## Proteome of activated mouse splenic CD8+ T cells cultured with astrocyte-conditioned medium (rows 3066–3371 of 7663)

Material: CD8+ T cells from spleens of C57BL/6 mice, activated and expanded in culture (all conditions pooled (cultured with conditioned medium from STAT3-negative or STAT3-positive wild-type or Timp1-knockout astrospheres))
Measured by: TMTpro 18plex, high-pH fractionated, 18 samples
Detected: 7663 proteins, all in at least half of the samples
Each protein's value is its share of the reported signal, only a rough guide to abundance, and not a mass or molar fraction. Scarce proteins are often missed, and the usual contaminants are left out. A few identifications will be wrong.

Deoxycytidine kinase (Dck) — 93 ppm
CDGSH iron-sulfur domain-containing protein 2 (Cisd2) — 93 ppm
DDB1- and CUL4-associated factor 7 (Dcaf7) — 93 ppm
Flavin reductase (NADPH) (Blvrb) — 93 ppm
G patch domain-containing protein 8 (Gpatch8) — 93 ppm
Sperm-associated antigen 7 (Spag7) — 93 ppm
Large ribosomal subunit protein eL21 (Rpl21) — 93 ppm
Putative RNA-binding protein Luc7-like 1 (Luc7l) — 93 ppm
Kinetochore protein Nuf2 (Nuf2) — 93 ppm
RNA-binding protein 45 (Rbm45) — 93 ppm
BAG family molecular chaperone regulator 2 (Bag2) — 93 ppm
2-hydroxyacyl-CoA lyase 2 (Ilvbl) — 92 ppm
6-phosphogluconolactonase (Pgls) — 92 ppm
General transcription factor IIIC, polypeptide 3 (Gtf3c3) — 92 ppm
ARF GTPase-activating protein GIT2 (Git2) — 92 ppm
Zinc finger C3HC-type protein 1 (Zc3hc1) — 92 ppm
Squalene monooxygenase (Sqle) — 92 ppm
Geranylgeranyl pyrophosphate synthase (Ggps1) — 92 ppm
Snf2-related CREBBP activator protein (Srcap) — 92 ppm
BAG family molecular chaperone regulator 1 (Bag1) — 92 ppm
Glia-derived nexin (Serpine2) — 92 ppm
Emerin (Emd) — 92 ppm
DNA replication complex GINS protein SLD5 (Gins4) — 92 ppm
Large ribosomal subunit protein uL30-like 1 (Rpl7l1) — 92 ppm
T-cell surface antigen CD2 (Cd2) — 92 ppm
Ribosyldihydronicotinamide dehydrogenase [quinone] (Nqo2) — 92 ppm
Lymphokine-activated killer T-cell-originated protein kinase (Pbk) — 92 ppm
Echinoderm microtubule-associated protein-like 3 (Eml3) — 92 ppm
Beta-centractin (Actr1b) — 92 ppm
General transcription and DNA repair factor IIH helicase subunit XPD (Ercc2) — 92 ppm
Serine/threonine-protein phosphatase 6 regulatory ankyrin repeat subunit A (Ankrd28) — 92 ppm
Interferon-induced protein with tetratricopeptide repeats 2 (Ifit2) — 92 ppm
Protein LZIC (Lzic) — 92 ppm
Chondroitin sulfate synthase 2 (Chpf) — 92 ppm
Zinc finger protein ubi-d4 (Dpf2) — 92 ppm
Leupaxin (Lpxn) — 92 ppm
Peptidyl-prolyl cis-trans isomerase NIMA-interacting 1 (Pin1) — 92 ppm
Large ribosomal subunit protein eL22 (Rpl22) — 92 ppm
Origin recognition complex subunit 3 (Orc3) — 92 ppm
Vesicle-trafficking protein SEC22b (Sec22b) — 92 ppm
Vesicle transport protein SEC20 (Bnip1) — 92 ppm
Dynactin subunit 3 (Dctn3) — 92 ppm
GPALPP motifs-containing protein 1 (Gpalpp1) — 92 ppm
Serine/threonine-protein phosphatase 4 regulatory subunit 1 (Ppp4r1) — 92 ppm
2-amino-3-ketobutyrate coenzyme A ligase, mitochondrial (Gcat) — 92 ppm
UMP-CMP kinase 2, mitochondrial (Cmpk2) — 92 ppm
LIM domain-containing protein 1 (Limd1) — 92 ppm
Microsomal triglyceride transfer protein large subunit (Mttp) — 91 ppm
Vacuolar protein sorting-associated protein 41 homolog (Vps41) — 91 ppm
Sorting nexin-3 (Snx3) — 91 ppm
NHP2-like protein 1 (Snu13) — 91 ppm
Glycerophosphodiester phosphodiesterase 1 (Gde1) — 91 ppm
G2 and S phase-expressed protein 1 (Gtse1) — 91 ppm
Microtubule-associated protein RP/EB family member 2 (Mapre2) — 91 ppm
Nesprin-1 (Syne1) — 91 ppm
Serine/threonine-protein phosphatase 4 catalytic subunit (Ppp4c) — 91 ppm
CDGSH iron-sulfur domain-containing protein 3, mitochondrial (Cisd3) — 91 ppm
G protein-coupled receptor kinase 6 (Grk6) — 91 ppm
CCHC-type zinc finger nucleic acid binding protein (Cnbp) — 91 ppm
Tyrosine-protein phosphatase non-receptor type 12 (Ptpn12) — 91 ppm
Armadillo repeat-containing protein 6 (Armc6) — 91 ppm
ADP-ribosylation factor-like protein 1 (Arl1) — 91 ppm
Ubiquitin-conjugating enzyme E2 N (Ube2n) — 91 ppm
Centromere protein C (Cenpc) — 91 ppm
Kelch-like protein 9 (Klhl9) — 91 ppm
G-patch domain and KOW motifs-containing protein (Gpkow) — 91 ppm
SUMO-conjugating enzyme UBC9 (Ube2i) — 91 ppm
Histone-lysine N-methyltransferase EHMT2 (Ehmt2) — 91 ppm
Amyloid beta A4 precursor protein-binding family B member 1-interacting protein (Apbb1ip) — 90 ppm
Ubiquitin carboxyl-terminal hydrolase isozyme L5 (Uchl5) — 90 ppm
BRCA2 and CDKN1A-interacting protein (Bccip) — 90 ppm
Probable ATP-dependent RNA helicase DDX56 (Ddx56) — 90 ppm
Thymosin beta-10 (Tmsb10) — 90 ppm
Membrane-associated progesterone receptor component 2 (Pgrmc2) — 90 ppm
Ubiquitin carboxyl-terminal hydrolase 48 (Usp48) — 90 ppm
Golgi to ER traffic protein 4 homolog (Get4) — 90 ppm
Enolase-phosphatase E1 (Enoph1) — 90 ppm
Peregrin (Brpf1) — 90 ppm
Pyrroline-5-carboxylate reductase 3 (Pycr3) — 90 ppm
ATPase family, AAA domain containing 2B (Atad2b) — 90 ppm
Origin recognition complex subunit 4 (Orc4) — 90 ppm
Integrin alpha-4 (Itga4) — 90 ppm
Dynactin subunit 4 (Dctn4) — 90 ppm
Glutathione peroxidase 1 (Gpx1) — 90 ppm
Protein disulfide isomerase Creld2 (Creld2) — 90 ppm
Tudor domain-containing protein 3 (Tdrd3) — 90 ppm
5'-AMP-activated protein kinase subunit beta-1 (Prkab1) — 90 ppm
E3 ubiquitin-protein ligase RNF123 (Rnf123) — 90 ppm
Zinc finger protein 148 (Znf148) — 90 ppm
MOB-like protein phocein (Mob4) — 90 ppm
Syntaxin-8 (Stx8) — 90 ppm
Spastin (Spast) — 89 ppm
Peptidyl-prolyl cis-trans isomerase-like 1 (Ppil1) — 89 ppm
RUN and FYVE domain-containing protein 1 (Rufy1) — 89 ppm
Cholesin (Chlsn) — 89 ppm
Uncharacterized protein C11orf98 homolog (Q9D937) — 89 ppm
Tudor and KH domain-containing protein (Tdrkh) — 89 ppm
Zinc finger E-box-binding homeobox 2 (Zeb2) — 89 ppm
BRISC and BRCA1-A complex member 2 (Babam2) — 89 ppm
Ubiquitin-conjugating enzyme E2 Q1 (Ube2q1) — 89 ppm
Protein ECT2 (Ect2) — 89 ppm
TRAF-type zinc finger domain-containing protein 1 (Trafd1) — 89 ppm
Large ribosomal subunit protein eL36 (Rpl36) — 89 ppm
Retinoic acid-induced protein 1 (Rai1) — 89 ppm
Ras association domain-containing protein 2 (Rassf2) — 89 ppm
Myeloid-associated differentiation marker (Myadm) — 89 ppm
Fas apoptotic inhibitory molecule 1 (Faim) — 89 ppm
Large ribosomal subunit protein bL9m (Mrpl9) — 89 ppm
Protein LTV1 homolog (Ltv1) — 89 ppm
Casein kinase I isoform delta (Csnk1d) — 89 ppm
L-2-hydroxyglutarate dehydrogenase, mitochondrial (L2hgdh) — 89 ppm
Kinesin-like protein KIF14 (Kif14) — 89 ppm
Small ribosomal subunit protein uS10m (Mrps10) — 89 ppm
Alpha-1,6-mannosylglycoprotein 6-beta-N-acetylglucosaminyltransferase A (Mgat5) — 89 ppm
Protein FAM210A (Fam210a) — 89 ppm
Leucine-rich repeat serine/threonine-protein kinase 1 (Lrrk1) — 89 ppm
Ras-related protein Ral-A (Rala) — 89 ppm
Peptidyl-prolyl cis-trans isomerase NIMA-interacting 4 (Pin4) — 89 ppm
Serum paraoxonase/lactonase 3 (Pon3) — 89 ppm
Ras-related protein Rab-4B (Rab4b) — 89 ppm
Multivesicular body subunit 12A (Mvb12a) — 89 ppm
F-box-like/WD repeat-containing protein TBL1XR1 (Tbl1xr1) — 89 ppm
Myotubularin-related protein 9 (Mtmr9) — 89 ppm
Interferon-stimulated gene 20 kDa protein (Isg20) — 89 ppm
Sorting nexin-6 (Snx6) — 88 ppm
Ribosomal RNA small subunit methyltransferase NEP1 (Emg1) — 88 ppm
Serine/threonine-protein phosphatase 2A 56 kDa regulatory subunit epsilon isoform (Ppp2r5e) — 88 ppm
Apol9a protein (Apol9a) — 88 ppm
Coiled-coil domain-containing protein 9 (Ccdc9) — 88 ppm
Ferroptosis suppressor protein 1 (Aifm2) — 88 ppm
Exocyst complex component 6 (Exoc6) — 88 ppm
Mediator of RNA polymerase II transcription subunit 24 (Med24) — 88 ppm
DENN domain containing 4A (Dennd4a) — 88 ppm
Cell division cycle protein 27 homolog (Cdc27) — 88 ppm
Interferon gamma receptor 1 (Ifngr1) — 88 ppm
Protein SPT2 homolog (Spty2d1) — 88 ppm
Tyrosine-protein phosphatase non-receptor type 9 (Ptpn9) — 88 ppm
DNA methyltransferase 1-associated protein 1 (Dmap1) — 88 ppm
Adenylate kinase isoenzyme 1 (Ak1) — 88 ppm
Sorcin (Sri) — 88 ppm
Golgi reassembly-stacking protein 2 (Gorasp2) — 88 ppm
Protein phosphatase 1H (Ppm1h) — 88 ppm
Single Ig IL-1-related receptor (Sigirr) — 88 ppm
Phosphopantothenate--cysteine ligase (Ppcs) — 88 ppm
Protein phosphatase 1 regulatory subunit 14B (Ppp1r14b) — 88 ppm
Holocytochrome c-type synthase (Hccs) — 88 ppm
Haloacid dehalogenase-like hydrolase domain-containing 5 (Hdhd5) — 87 ppm
AP-3 complex subunit sigma-1 (Ap3s1) — 87 ppm
UPF3 regulator of nonsense transcripts homolog B (yeast) (Upf3b) — 87 ppm
Lipoyl synthase, mitochondrial (Lias) — 87 ppm
Dysbindin (Dtnbp1) — 87 ppm
Apolipoprotein B receptor (Apobr) — 87 ppm
SLAM family member 7 (Slamf7) — 87 ppm
Spermatogenesis-associated serine-rich protein 2 (Spats2) — 87 ppm
Lipid droplet-associated hydrolase (Ldah) — 87 ppm
KN motif and ankyrin repeat domain-containing protein 2 (Kank2) — 87 ppm
Protein Jumonji (Jarid2) — 87 ppm
Oxysterol-binding protein-related protein 8 (Osbpl8) — 87 ppm
RNA-binding protein Musashi homolog 2 (Msi2) — 87 ppm
AarF domain-containing protein kinase 1 (Adck1) — 87 ppm
Saccharopine dehydrogenase-like oxidoreductase (Sccpdh) — 87 ppm
Branched-chain-amino-acid aminotransferase, cytosolic (Bcat1) — 87 ppm
Chaperone Ric-8A (Ric8a) — 87 ppm
NAD-dependent protein deacetylase sirtuin-2 (Sirt2) — 87 ppm
IST1 homolog (Ist1) — 87 ppm
Matrix metalloproteinase-14 (Mmp14) — 87 ppm
Thioredoxin-related transmembrane protein 2 (Tmx2) — 86 ppm
Phosphatidylinositol-3,5-bisphosphate 3-phosphatase MTMR3 (Mtmr3) — 86 ppm
Poly(rC)-binding protein 2 (Pcbp2) — 86 ppm
Bromodomain-containing protein 1 (Brd1) — 86 ppm
BTB/POZ domain-containing protein KCTD12 (Kctd12) — 86 ppm
Alanine--tRNA ligase, mitochondrial (Aars2) — 86 ppm
RNA N(6)-adenosine-methyltransferase METTL16 (Mettl16) — 86 ppm
Cartilage-associated protein (Crtap) — 86 ppm
RNA-binding protein 4 (Rbm4) — 86 ppm
Serine/threonine-protein kinase VRK2 (Vrk2) — 86 ppm
Charged multivesicular body protein 2a (Chmp2a) — 86 ppm
P2X purinoceptor 4 (P2rx4) — 86 ppm
Prolow-density lipoprotein receptor-related protein 1 (Lrp1) — 86 ppm
Arf-GAP with coiled-coil, ANK repeat and PH domain-containing protein 2 (Acap2) — 86 ppm
DNA-directed RNA polymerases I, II, and III subunit RPABC1 (Polr2e) — 86 ppm
Anaphase-promoting complex subunit 4 (Anapc4) — 86 ppm
Terminal uridylyltransferase 7 (Tut7) — 86 ppm
Large ribosomal subunit protein eL38 (Rpl38) — 86 ppm
Dedicator of cytokinesis protein 1 (Dock1) — 86 ppm
Protoporphyrinogen oxidase (Ppox) — 86 ppm
DNA-directed RNA polymerase I subunit RPA49 (Polr1e) — 86 ppm
COMM domain-containing protein 2 (Commd2) — 86 ppm
MICOS complex subunit Mic27 (Apool) — 85 ppm
RRP15-like protein (Rrp15) — 85 ppm
Golgi SNAP receptor complex member 1 (Gosr1) — 85 ppm
Menin (Men1) — 85 ppm
Lysosomal acid glucosylceramidase (Gba1) — 85 ppm
Xaa-Pro aminopeptidase 3 (Xpnpep3) — 85 ppm
Alanyl-tRNA editing protein Aarsd1 (Aarsd1) — 85 ppm
Ankyrin repeat and MYND domain-containing protein 2 (Ankmy2) — 85 ppm
Neurogenic locus notch homolog protein 2 (Notch2) — 85 ppm
Transcription initiation factor TFIID subunit 2 (Taf2) — 85 ppm
Plasma membrane calcium-transporting ATPase 4 (Atp2b4) — 85 ppm
Carbonic anhydrase 14 (Ca14) — 85 ppm
F-box/WD repeat-containing protein 11 (Fbxw11) — 85 ppm
DNA polymerase epsilon subunit 2 (Pole2) — 85 ppm
Sec1 family domain-containing protein 2 (Scfd2) — 85 ppm
CDKN2A-interacting protein (Cdkn2aip) — 85 ppm
Receptor expression-enhancing protein 5 (Reep5) — 85 ppm
Tropomodulin-1 (Tmod1) — 85 ppm
Bifunctional 3'-phosphoadenosine 5'-phosphosulfate synthase 1 (Papss1) — 85 ppm
Zinc finger protein 281 (Znf281) — 85 ppm
Synaptosomal-associated protein 47 (Snap47) — 85 ppm
Dual specificity protein kinase TTK (Ttk) — 85 ppm
Splicing factor 3B subunit 6 (Sf3b6) — 85 ppm
Cell surface hyaluronidase (Cemip2) — 85 ppm
Lymphocyte-specific protein 1 (Lsp1) — 85 ppm
Coiled-coil domain-containing protein 137 (Ccdc137) — 85 ppm
Microtubule organization protein AKNA (Akna) — 85 ppm
Trafficking protein particle complex subunit 12 (Trappc12) — 85 ppm
rRNA-processing protein FCF1 homolog (Fcf1) — 85 ppm
Tetratricopeptide repeat protein 4 (Ttc4) — 85 ppm
Platelet-activating factor acetylhydrolase IB subunit alpha1 (Pafah1b3) — 85 ppm
Ras-related protein Rab-12 (Rab12) — 84 ppm
Nuclear factor related to kappa-B-binding protein (Nfrkb) — 84 ppm
Protein FAM76B (Fam76b) — 84 ppm
Ubiquitin-associated and SH3 domain-containing protein B (Ubash3b) — 84 ppm
Intersectin-1 (Itsn1) — 84 ppm
Anaphase-promoting complex subunit 2 (Anapc2) — 84 ppm
Golgin subfamily A member 1 (Golga1) — 84 ppm
Cystathionine gamma-lyase (Cth) — 84 ppm
Isoamyl acetate-hydrolyzing esterase 1 homolog (Iah1) — 84 ppm
Mitofusin-2 (Mfn2) — 84 ppm
DnaJ homolog subfamily B member 12 (Dnajb12) — 84 ppm
Aldo-keto reductase family 1 member C13 (Akr1c13) — 84 ppm
Nonsense-mediated mRNA decay factor SMG7 (Smg7) — 84 ppm
Protein FAM98B (Fam98b) — 84 ppm
Cyclin-dependent kinase 12 (Cdk12) — 84 ppm
Transcription initiation factor IIB (Gtf2b) — 84 ppm
Tubulin-specific chaperone cofactor E-like protein (Tbcel) — 84 ppm
Serine hydrolase BPHL (Bphl) — 84 ppm
Ribonuclease H2 subunit B (Rnaseh2b) — 84 ppm
Heparan N-sulfatase (Sgsh) — 84 ppm
Katanin p60 ATPase-containing subunit A1 (Katna1) — 84 ppm
Serine/threonine-protein phosphatase 6 regulatory ankyrin repeat subunit C (Ankrd52) — 83 ppm
Toll-like receptor 3 (Tlr3) — 83 ppm
Maleylacetoacetate isomerase (Gstz1) — 83 ppm
Epithelial-stromal interaction protein 1 (Epsti1) — 83 ppm
Disintegrin and metalloproteinase domain-containing protein 10 (Adam10) — 83 ppm
Alpha-synuclein (Snca) — 83 ppm
Adenylyltransferase and sulfurtransferase MOCS3 (Mocs3) — 83 ppm
Ras-related protein Rab-34 (Rab34) — 83 ppm
Thioredoxin reductase 2, mitochondrial (Txnrd2) — 83 ppm
Serine protease HTRA2, mitochondrial (Htra2) — 83 ppm
2'-5'-oligoadenylate synthase-like protein 2 (Oasl2) — 83 ppm
Multifunctional procollagen lysine hydroxylase and glycosyltransferase LH3 (Plod3) — 83 ppm
N-terminal Xaa-Pro-Lys N-methyltransferase 1 (Ntmt1) — 83 ppm
Vacuolar protein sorting-associated protein VTA1 homolog (Vta1) — 83 ppm
Dihydroorotate dehydrogenase (quinone), mitochondrial (Dhodh) — 83 ppm
MOB kinase activator 2 (Mob2) — 83 ppm
Ubiquitin-conjugating enzyme E2 variant 3 (Uevld) — 83 ppm
ER lumen protein-retaining receptor 2 (Kdelr2) — 82 ppm
Nucleotide exchange factor SIL1 (Sil1) — 82 ppm
ATPase MORC2A (Morc2a) — 82 ppm
Pseudouridylate synthase RPUSD4, mitochondrial (Rpusd4) — 82 ppm
Inositol polyphosphate 1-phosphatase (Inpp1) — 82 ppm
Ubiquinone biosynthesis monooxygenase COQ6, mitochondrial (Coq6) — 82 ppm
3'-5' exoribonuclease 1 (Eri1) — 82 ppm
Rap guanine nucleotide exchange factor 2 (Rapgef2) — 82 ppm
Interleukin-12 receptor subunit beta-1 (Il12rb1) — 82 ppm
WW domain-binding protein 2 (Wbp2) — 82 ppm
Serine and arginine-rich splicing factor 11 (Srsf11) — 82 ppm
PAX3- and PAX7-binding protein 1 (Paxbp1) — 82 ppm
RAD50-interacting protein 1 (Rint1) — 82 ppm
4-aminobutyrate aminotransferase, mitochondrial (Abat) — 82 ppm
Glia maturation factor beta (Gmfb) — 82 ppm
Zinc finger MYM-type protein 4 (Zmym4) — 82 ppm
GRB2-related adapter protein (Grap) — 82 ppm
G2/mitotic-specific cyclin-B1 (Ccnb1) — 82 ppm
Heat shock protein beta-1 (Hspb1) — 82 ppm
Long-chain fatty acid transport protein 6 (Slc27a6) — 82 ppm
Heat shock-related 70 kDa protein 2 (Hspa2) — 82 ppm
Methylosome subunit pICln (Clns1a) — 82 ppm
Calcium-binding and coiled-coil domain-containing protein 1 (Calcoco1) — 82 ppm
V-type proton ATPase subunit S1 (Atp6ap1) — 82 ppm
Four and a half LIM domains protein 2 (Fhl2) — 82 ppm
Ubiquitin carboxyl-terminal hydrolase 3 (Usp3) — 82 ppm
Exosome complex exonuclease RRP42 (Exosc7) — 81 ppm
NADH dehydrogenase [ubiquinone] 1 alpha subcomplex subunit 7 (Ndufa7) — 81 ppm
General transcription factor 3C polypeptide 2 (Gtf3c2) — 81 ppm
Pleckstrin homology domain containing, family A member 5 (Plekha5) — 81 ppm
CCR4-NOT transcription complex subunit 4 (Cnot4) — 81 ppm
Large ribosomal subunit protein uL30m (Mrpl30) — 81 ppm
Adaptin ear-binding coat-associated protein 2 (Necap2) — 81 ppm
U3 small nucleolar ribonucleoprotein protein IMP3 (Imp3) — 81 ppm
Acireductone dioxygenase (Adi1) — 81 ppm
Cyclin-dependent kinase 4 (Cdk4) — 81 ppm
Malonyl-CoA-acyl carrier protein transacylase, mitochondrial (Mcat) — 81 ppm
Elongation factor Ts, mitochondrial (Tsfm) — 81 ppm
F-BAR domain only protein 1 (Fcho1) — 81 ppm
Protein kinase C eta type (Prkch) — 81 ppm
Vacuolar-sorting protein SNF8 (Snf8) — 81 ppm
Mitochondrial glutamate carrier 1 (Slc25a22) — 81 ppm
HAUS augmin-like complex subunit 3 (Haus3) — 81 ppm
Calcium-transporting ATPase type 2C member 1 (Atp2c1) — 81 ppm
CXXC-type zinc finger protein 1 (Cxxc1) — 81 ppm
E3 ubiquitin-protein ligase RAD18 (Rad18) — 81 ppm
Intraflagellar transport protein 27 homolog (Ift27) — 81 ppm
Choline-phosphate cytidylyltransferase A (Pcyt1a) — 81 ppm
m-AAA protease-interacting protein 1, mitochondrial (Maip1) — 81 ppm